PF3D7_0511200 – Stearoyl-CoA desaturase in Plasmodium falciparum [Q8I0W9]

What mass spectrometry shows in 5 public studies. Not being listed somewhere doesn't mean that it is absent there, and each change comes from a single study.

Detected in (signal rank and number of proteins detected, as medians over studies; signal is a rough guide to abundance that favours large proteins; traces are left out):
- cultured cells — rank 1700 of 3800 (2 studies, 1400 to 2000)
- cultured cells (Plasmodium falciparum with Homo sapiens) — rank 1800 of 2500 (1 study)
- asexual blood stage (Plasmodium falciparum with Homo sapiens) — rank 3000 of 5900 (1 study)

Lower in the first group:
- GID2 knockout vs wild type — Plasmodium falciparum parasites in cultured human red blood cells, whole cell lysate — 1.9x (n=5)
- DPL deletion vs wild type, day 9 — Plasmodium falciparum IGP2 gametocytes in cultured human red blood cells — 1.6x (n=4)

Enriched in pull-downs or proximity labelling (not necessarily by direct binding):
- rapalog-induced miniTurbo recruitment to PfVAP vs no rapalog — streptavidin pull-downs from Plasmodium falciparum 3D7 blood-stage parasites expressing 2xFKBP-PfVAP and FRB-miniTurbo — 2.3x (n=3)